Title: Danio rerio noc2l Nucleolar complex protein 2 homolog isoform X1

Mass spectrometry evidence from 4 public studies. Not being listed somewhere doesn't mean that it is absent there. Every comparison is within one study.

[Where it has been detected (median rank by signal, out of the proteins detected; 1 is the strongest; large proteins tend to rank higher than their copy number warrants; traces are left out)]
• gastrointestinal tract [rank 1100 of 1700 (1 study)]
• liver [rank 2400 of 5200 (1 study)]
• PAC2 cells [rank 2900 of 6400 (1 study)]
• larval trunk [rank 4700 of 6800 (1 study)]

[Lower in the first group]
• day 28 (late stationary phase) vs day 4 (early exponential phase) — zebrafish PAC2 embryonic cell line cultured cells — 1.9× (n=3)
• day 18 (early stationary phase) vs day 7 (mid-exponential phase) — zebrafish PAC2 embryonic cell line cultured cells — 1.9× (n=3)